DYNC1H1 (Cytoplasmic dynein 1 heavy chain 1), Macaca mulatta

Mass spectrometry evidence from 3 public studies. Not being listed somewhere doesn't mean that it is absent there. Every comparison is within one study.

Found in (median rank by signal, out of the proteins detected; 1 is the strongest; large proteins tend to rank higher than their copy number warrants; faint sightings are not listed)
* fallopian tube: rank 240 of 6400 (1 study)
* frontal pole: rank 400 of 6000 (1 study)
* aortic arch: rank 370 of 4800 (1 study)
* dorsolateral prefrontal cortex: rank 210 of 1100 (1 study)
* primary visual cortex: rank 230 of 1200 (1 study)
* carotid artery: rank 440 of 4500 (1 study)
* cecum: rank 540 of 6500 (1 study)
* spleen: rank 580 of 6400 (1 study)
* entorhinal cortex: rank 260 of 1300 (1 study)
* ovary: rank 540 of 4400 (1 study)
* ileocecum: rank 600 of 5300 (1 study)
* thyroid gland: rank 590 of 5000 (1 study)
* femoral vein: rank 550 of 3300 (1 study)
* heart: rank 570 of 3300 (1 study)
* pancreas: rank 840 of 5300 (1 study)
* skin of back: rank 940 of 5300 (1 study)
* facial skin: rank 750 of 3400 (1 study)
* skeletal muscle: rank 910 of 2000 (1 study)
* liver: rank 1500 of 4900 (1 study)

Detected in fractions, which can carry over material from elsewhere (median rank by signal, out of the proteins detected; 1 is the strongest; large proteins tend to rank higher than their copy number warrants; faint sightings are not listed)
* lens nucleus, water-insoluble fraction: rank 56 of 270 (1 study)

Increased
* water-insoluble vs water-soluble fraction, young, in lens nucleus of female rhesus macaques: 4.1x (n=4)
* water-insoluble vs water-soluble fraction, old, in lens nucleus of female rhesus macaques: 3.7x (n=4)